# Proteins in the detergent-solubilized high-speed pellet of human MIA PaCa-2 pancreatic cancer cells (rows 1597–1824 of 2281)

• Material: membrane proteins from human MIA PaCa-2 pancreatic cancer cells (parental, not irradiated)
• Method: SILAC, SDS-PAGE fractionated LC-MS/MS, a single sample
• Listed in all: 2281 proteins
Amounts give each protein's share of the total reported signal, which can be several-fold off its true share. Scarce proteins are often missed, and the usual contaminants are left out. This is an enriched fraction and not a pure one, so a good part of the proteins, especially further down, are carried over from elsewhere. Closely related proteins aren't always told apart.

Rank,Gene,Protein name,Abundance (ppm)
1597,ELOVL1,Very long chain fatty acid elongase 1,25
1598,HSPBP1,Hsp70-binding protein 1,25
1599,UBE2G2,Ubiquitin-conjugating enzyme E2 G2,25
1600,SCAMP2,Secretory carrier-associated membrane protein 2,25
1601,POLE3,DNA polymerase epsilon subunit 3,25
1602,RBM19,Probable RNA-binding protein 19,25
1603,ACO2,"Aconitate hydratase, mitochondrial",25
1604,SMNDC1,Survival of motor neuron-related-splicing factor 30,25
1605,CSTB,Cystatin-B,25
1606,EXOC5,Exocyst complex component 5,25
1607,INTS3,Integrator complex subunit 3,25
1608,UBE2Z,Ubiquitin-conjugating enzyme E2 Z,25
1609,NQO1,NAD(P)H dehydrogenase [quinone] 1,25
1610,NPEPL1,Probable aminopeptidase NPEPL1,25
1611,IDH1,Isocitrate dehydrogenase [NADP] cytoplasmic,25
1612,MRPL10,Large ribosomal subunit protein uL10m,25
1613,MAIP1,"m-AAA protease-interacting protein 1, mitochondrial",25
1614,UTP14A,U3 small nucleolar RNA-associated protein 14 homolog A,25
1615,APOO,MICOS complex subunit MIC26,25
1616,ACAD11,Acyl-CoA dehydrogenase family member 11,24
1617,SQSTM1,Sequestosome-1,24
1618,MTA1/MTA3,Metastasis-associated protein MTA1,24
1619,PPA1,Inorganic pyrophosphatase,24
1620,DDX56,Probable ATP-dependent RNA helicase DDX56,24
1621,DRG2,Developmentally-regulated GTP-binding protein 2,24
1622,CENPV,Centromere protein V,24
1623,TXNDC9,Thioredoxin domain-containing protein 9,24
1624,ESYT2,Extended synaptotagmin-2,24
1625,PTGES,Prostaglandin E synthase,24
1626,NAA25,"N-alpha-acetyltransferase 25, NatB auxiliary subunit",24
1627,TMA7,Translation machinery-associated protein 7,24
1628,ITGAV,Integrin alpha-V,24
1629,UFL1,E3 UFM1-protein ligase 1,24
1630,RAB23,Ras-related protein Rab-23,24
1631,MRPL58,Large ribosomal subunit protein mL62,23
1632,UBXN7,UBX domain-containing protein 7,23
1633,UBE2K,Ubiquitin-conjugating enzyme E2 K,23
1634,TOMM20,Mitochondrial import receptor subunit TOM20 homolog,23
1635,AP1M1,AP-1 complex subunit mu-1,23
1636,SRP19,Signal recognition particle 19 kDa protein,23
1637,AGL,Glycogen debranching enzyme,23
1638,CHMP4B,Charged multivesicular body protein 4b,23
1639,PUS1,Pseudouridylate synthase 1 homolog,23
1640,P3H4,Endoplasmic reticulum protein SC65,23
1641,MRPL2,Large ribosomal subunit protein uL2m,23
1642,DHCR24,Delta(24)-sterol reductase,23
1643,COPG2,Coatomer subunit gamma-2,23
1644,COPS8,COP9 signalosome complex subunit 8,23
1645,LLPH,Protein LLP homolog,23
1646,RPP40,Ribonuclease P protein subunit p40,23
1647,MRE11,Double-strand break repair protein MRE11,23
1648,DENR,Density-regulated protein,23
1649,SYNJ2BP,Synaptojanin-2-binding protein,23
1650,CIRBP,Cold-inducible RNA-binding protein,23
1651,TIMMDC1,"Complex I assembly factor TIMMDC1, mitochondrial",23
1652,PI4K2A,Phosphatidylinositol 4-kinase type 2-alpha,23
1653,PHF6,PHD finger protein 6,22
1654,RDX,Radixin,22
1655,IQGAP3,Ras GTPase-activating-like protein IQGAP3,22
1656,CTPS2,CTP synthase 2,22
1657,ISY1,Pre-mRNA-splicing factor ISY1 homolog,22
1658,NDUFB3,NADH dehydrogenase [ubiquinone] 1 beta subcomplex subunit 3,22
1659,UNC45A,Protein unc-45 homolog A,22
1660,SLC29A1,Equilibrative nucleoside transporter 1,22
1661,NOL7,U3 small nucleolar RNA-associated protein NOL7,22
1662,L2HGDH,"L-2-hydroxyglutarate dehydrogenase, mitochondrial",22
1663,YKT6,Synaptobrevin homolog YKT6,22
1664,RRP8,Ribosomal RNA-processing protein 8,22
1665,G6PD,Glucose-6-phosphate 1-dehydrogenase,22
1666,TIMM8B,Mitochondrial import inner membrane translocase subunit Tim8 B,22
1667,CHD1/CHD2/CHD8/…,Chromodomain-helicase-DNA-binding protein 1,22
1668,NELFCD,Negative elongation factor C/D,22
1669,ARMC6,Armadillo repeat-containing protein 6,22
1670,SNX27,Sorting nexin-27,22
1671,GOT1,"Aspartate aminotransferase, cytoplasmic",22
1672,DYNC1LI1,Cytoplasmic dynein 1 light intermediate chain 1,22
1673,PTRH1,Peptidyl-tRNA hydrolase,22
1674,NDUFA8,NADH dehydrogenase [ubiquinone] 1 alpha subcomplex subunit 8,22
1675,SACM1L,Phosphatidylinositol-3-phosphatase SAC1,21
1676,LAMTOR4,Ragulator complex protein LAMTOR4,21
1677,NAA10/NAA11,N-alpha-acetyltransferase 10,21
1678,CAT,Catalase,21
1679,CUL4B,Cullin-4B,21
1680,GPRC5A,Retinoic acid-induced protein 3,21
1681,GET4,Golgi to ER traffic protein 4 homolog,21
1682,CDC73,Parafibromin,21
1683,TGOLN2,Trans-Golgi network integral membrane protein 2,21
1684,MRPL30,Large ribosomal subunit protein uL30m,21
1685,IK,Protein Red,21
1686,RNASEH2A,Ribonuclease H2 subunit A,21
1687,ARHGEF2,Rho guanine nucleotide exchange factor 2,21
1688,EIF2B4,Translation initiation factor eIF2B subunit delta,20
1689,WDR12,Ribosome biogenesis protein WDR12,20
1690,OSBPL8,Oxysterol-binding protein-related protein 8,20
1691,CCDC86,Coiled-coil domain-containing protein 86,20
1692,INF2,Inverted formin-2,20
1693,DCAF7,DDB1- and CUL4-associated factor 7,20
1694,ILK,Scaffold protein ILK,20
1695,NDUFB4,NADH dehydrogenase [ubiquinone] 1 beta subcomplex subunit 4,20
1696,PRDX5,"Peroxiredoxin-5, mitochondrial",20
1697,PRIM1,DNA primase small subunit,20
1698,VPS45,Vacuolar protein sorting-associated protein 45,20
1699,ADSL,Adenylosuccinate lyase,20
1700,MTDH,Protein LYRIC,20
1701,MCCC1,"Methylcrotonoyl-CoA carboxylase subunit alpha, mitochondrial",20
1702,POLR1B,DNA-directed RNA polymerase I subunit RPA2,20
1703,THOC7,THO complex subunit 7,20
1704,PIGS,GPI-anchor transamidase component PIGS,20
1705,CD99,CD99 antigen,20
1706,GHITM,Growth hormone-inducible transmembrane protein,19
1707,PRPF31,U4/U6 small nuclear ribonucleoprotein Prp31,19
1708,AURKB,Aurora kinase B,19
1709,SLC25A29,Mitochondrial basic amino acids transporter,19
1710,NDUFC2/NDUFC2-KCTD14,NADH dehydrogenase [ubiquinone] 1 subunit C2,19
1711,INTS5,Integrator complex subunit 5,19
1712,ELP1,Elongator complex protein 1,19
1713,YBX3,Y-box-binding protein 3,19
1714,NMT1,Glycylpeptide N-tetradecanoyltransferase 1,19
1715,PLIN2,Perilipin-2,19
1716,PPT1,Palmitoyl-protein thioesterase 1,19
1717,PRPF38A,Pre-mRNA-splicing factor 38A,19
1718,NDUFA2,NADH dehydrogenase [ubiquinone] 1 alpha subcomplex subunit 2,19
1719,NOL11,Nucleolar protein 11,19
1720,CKS2,Cyclin-dependent kinases regulatory subunit 2,19
1721,ABHD11,sn-1-specific diacylglycerol lipase ABHD11,19
1722,TOR1B,Torsin-1B,19
1723,NSA2,Ribosome biogenesis protein NSA2 homolog,19
1724,DCTN5,Dynactin subunit 5,19
1725,DBI,Acyl-CoA-binding protein,19
1726,MRPL50,Large ribosomal subunit protein mL50,19
1727,MYCBP,c-Myc-binding protein,19
1728,MED23,Mediator of RNA polymerase II transcription subunit 23,19
1729,TRMT10C,tRNA methyltransferase 10 homolog C,19
1730,MCTS1,Malignant T-cell-amplified sequence 1,19
1731,NDUFS5,NADH dehydrogenase [ubiquinone] iron-sulfur protein 5,19
1732,HCFC1,Host cell factor 1,19
1733,IDH3G,"Isocitrate dehydrogenase [NAD] subunit gamma, mitochondrial",19
1734,RALA,Ras-related protein Ral-A,19
1735,TRAPPC4,Trafficking protein particle complex subunit 4,19
1736,CLPP,"ATP-dependent Clp protease proteolytic subunit, mitochondrial",18
1737,COX7A2L,"Cytochrome c oxidase subunit 7A2-like, mitochondrial",18
1738,CSNK1A1/CSNK1A1L,Casein kinase I isoform alpha,18
1739,SDCBP,Syntenin-1,18
1740,CCNB1,G2/mitotic-specific cyclin-B1,18
1741,ARF5,ADP-ribosylation factor 5,18
1742,ERGIC3,Endoplasmic reticulum-Golgi intermediate compartment protein 3,18
1743,DBN1,Drebrin,18
1744,EMC4,ER membrane protein complex subunit 4,18
1745,PPA2,"Inorganic pyrophosphatase 2, mitochondrial",18
1746,NUP35,Nucleoporin NUP35,18
1747,MTX1,Metaxin-1,18
1748,DDX39A,ATP-dependent RNA helicase DDX39A,18
1749,VAMP7,Vesicle-associated membrane protein 7,18
1750,UTP20,Small subunit processome component 20 homolog,18
1751,CCDC12,Coiled-coil domain-containing protein 12,18
1752,HYPK,Huntingtin-interacting protein K,18
1753,MSI2,RNA-binding protein Musashi homolog 2,18
1754,YME1L1,ATP-dependent zinc metalloprotease YME1L1,18
1755,FAM50A,Protein FAM50A,18
1756,STMN1,Stathmin,18
1757,ATP13A1,Endoplasmic reticulum transmembrane helix translocase,18
1758,ALDH5A1,"Succinate-semialdehyde dehydrogenase, mitochondrial",18
1759,CSDE1,Cold shock domain-containing protein E1,18
1760,HSPA14,Heat shock 70 kDa protein 14,18
1761,PPM1G,Protein phosphatase 1G,17
1762,DPYSL2,Dihydropyrimidinase-related protein 2,17
1763,MRPL23,Large ribosomal subunit protein uL23m,17
1764,DIABLO,Diablo IAP-binding mitochondrial protein,17
1765,GOLPH3,Golgi phosphoprotein 3,17
1766,DTD1,D-aminoacyl-tRNA deacylase 1,17
1767,NOP14,Nucleolar protein 14,17
1768,HSD17B11,Estradiol 17-beta-dehydrogenase 11,17
1769,FKBP1A,Peptidyl-prolyl cis-trans isomerase FKBP1A,17
1770,USP11,Ubiquitin carboxyl-terminal hydrolase 11,17
1771,HMOX1,Heme oxygenase 1,17
1772,ACACA,Acetyl-CoA carboxylase 1,17
1773,PRKAG1,5'-AMP-activated protein kinase subunit gamma-1,17
1774,HELLS,Lymphoid-specific helicase,17
1775,CARS1,"Cysteine--tRNA ligase, cytoplasmic",17
1776,PMPCA,Mitochondrial-processing peptidase subunit alpha,17
1777,ORC3,Origin recognition complex subunit 3,17
1778,RTL8A/RTL8C/RTL8B,Retrotransposon Gag-like protein 8A,17
1779,SNAP23,Synaptosomal-associated protein 23,17
1780,XAB2,Pre-mRNA-splicing factor SYF1,17
1781,MGME1,Mitochondrial genome maintenance exonuclease 1,17
1782,NUP54,Nucleoporin p54,17
1783,PFDN1,Prefoldin subunit 1,17
1784,RBFOX2/RBFOX1,RNA binding protein fox-1 homolog 2,16
1785,BPNT2,"Golgi-resident adenosine 3',5'-bisphosphate 3'-phosphatase",16
1786,CNDP2,Cytosolic non-specific dipeptidase,16
1787,STAT3,Signal transducer and activator of transcription 3,16
1788,STAG2/STAG1,Cohesin subunit SA-2,16
1789,LGALS3BP,Galectin-3-binding protein,16
1790,REEP6,Receptor expression-enhancing protein 6,16
1791,SERF2,Small EDRK-rich factor 2,16
1792,CPSF3,Cleavage and polyadenylation specificity factor subunit 3,16
1793,NUDT16L1,Tudor-interacting repair regulator protein,16
1794,CISD1,CDGSH iron-sulfur domain-containing protein 1,16
1795,GSTO1,Glutathione S-transferase omega-1,16
1796,TRIM25,E3 ubiquitin/ISG15 ligase TRIM25,16
1797,PPP1R10,Serine/threonine-protein phosphatase 1 regulatory subunit 10,16
1798,TMX4,Thioredoxin-related transmembrane protein 4,16
1799,OCIAD2,OCIA domain-containing protein 2,16
1800,PFAS,Phosphoribosylformylglycinamidine synthase,16
1801,RAB1B,Ras-related protein Rab-1B,16
1802,PLBD1,Phospholipase B-like 1,16
1803,WDR3,WD repeat-containing protein 3,16
1804,SLC16A3,Monocarboxylate transporter 4,16
1805,RUFY1,RUN and FYVE domain-containing protein 1,16
1806,COPS7A,COP9 signalosome complex subunit 7a,16
1807,NXF1,Nuclear RNA export factor 1,15
1808,RCC1L,RCC1-like G exchanging factor-like protein,15
1809,NDUFS6,"NADH dehydrogenase [ubiquinone] iron-sulfur protein 6, mitochondrial",15
1810,PLD3,5'-3' exonuclease PLD3,15
1811,TMX2,Thioredoxin-related transmembrane protein 2,15
1812,POLR1E,DNA-directed RNA polymerase I subunit RPA49,15
1813,MRPL40,Large ribosomal subunit protein mL40,15
1814,COA6,Cytochrome c oxidase assembly factor 6 homolog,15
1815,NAGK,N-acetyl-D-glucosamine kinase,15
1816,GFPT1,Glutamine--fructose-6-phosphate aminotransferase [isomerizing] 1,15
1817,RBX1,E3 ubiquitin-protein ligase RBX1,15
1818,TOMM5,Mitochondrial import receptor subunit TOM5 homolog,15
1819,WASHC5,WASH complex subunit 5,15
1820,APOL2,Apolipoprotein L2,15
1821,TIMP1,Metalloproteinase inhibitor 1,15
1822,PSMF1,Proteasome inhibitor PI31 subunit,15
1823,PHKG2,"Phosphorylase b kinase gamma catalytic chain, liver/testis isoform",15
1824,HNRNPLL,Heterogeneous nuclear ribonucleoprotein L-like,15